**Inositol 1,3,4-triphosphate 5/6 kinase (ITPK1), Sus scrofa**

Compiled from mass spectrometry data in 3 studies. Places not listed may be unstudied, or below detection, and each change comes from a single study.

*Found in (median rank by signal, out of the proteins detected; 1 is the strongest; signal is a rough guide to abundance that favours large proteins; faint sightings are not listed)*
  proximal colon; no. 880 of 3500 (1 study)
  jejunum; no. 920 of 3500 (1 study)
  duodenum; no. 1700 of 3500 (1 study)
  ileum; no. 1700 of 3300 (1 study)
  pancreatic ductal organoids; no. 4300 of 8300 (1 study)
  pituitary gland; no. 4400 of 6400 (1 study)